Title: Tnnt3 (Troponin T, fast skeletal muscle), Rattus norvegicus [P09739]

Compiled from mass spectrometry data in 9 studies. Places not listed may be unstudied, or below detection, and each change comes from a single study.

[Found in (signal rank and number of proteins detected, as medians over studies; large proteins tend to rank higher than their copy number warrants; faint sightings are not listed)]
- muscle; no. 18 of 1400 (1 study)
- plantaris muscle; no. 22 of 1100 (1 study)
- gastrocnemius muscle; no. 17 of 400 (1 study)
- skeletal muscle; no. 44 of 2600 (2 studies, 23 to 66)
- tibialis anterior muscle; no. 44 of 640 (1 study)
- lung; no. 1800 of 2700 (1 study)

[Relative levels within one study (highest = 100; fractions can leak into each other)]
- skeletal muscle 100, liver 4, testis 1, lung 1, down to kidney 1
- skeletal muscle 100

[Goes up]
- 1 day of differentiation vs undifferentiated myoblasts — membrane-enriched fraction of rat L6 myoblast cell line differentiated into myotubes — 3-fold (n=3)
- 3 days of differentiation vs undifferentiated myoblasts — membrane-enriched fraction of rat L6 myoblast cell line differentiated into myotubes — 5.6-fold (n=3)
- 7-day myotubes vs undifferentiated myoblasts — membrane-enriched fraction of rat L6 myoblast cell line differentiated into myotubes — 6.2-fold (n=3)

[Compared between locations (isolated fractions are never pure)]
- defect callus with scaffold vs contralateral bone, diabetic rats, 21 days — femoral bone tissue of rats — 3.1-fold higher (n=4)
- skeletal muscle vs liver, both fresh frozen — Rattus norvegicus — quantified only in muscle frozen (n=4)
- leg muscle vs kidney — Rattus norvegicus — quantified only in leg muscle (n=4)

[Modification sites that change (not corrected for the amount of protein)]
- S157 phosphorylation (P09739): hyperosmotic stress vs untreated — differentiated rat L6 myotubes — 2.3-fold higher (n=3)